## Pseudomonas aeruginosa Putative HIT family protein (PA14_08420)

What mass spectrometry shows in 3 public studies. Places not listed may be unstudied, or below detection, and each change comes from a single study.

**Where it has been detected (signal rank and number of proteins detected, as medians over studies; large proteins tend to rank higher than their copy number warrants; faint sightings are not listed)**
- pellicle biofilm [rank 380 of 1800 (1 study)]

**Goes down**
- nutrient-replete growth vs 48 h nitrogen starvation [Pseudomonas aeruginosa UCBPP-PA14 cells in MOPS minimal medium]: 6.9x (n=4)
- 3 h vs 1 h of growth [Pseudomonas aeruginosa PA14 liquid cultures]: 2x (n=4)
- 6 h vs 1 h of growth [Pseudomonas aeruginosa PA14 liquid cultures]: 2x (n=4)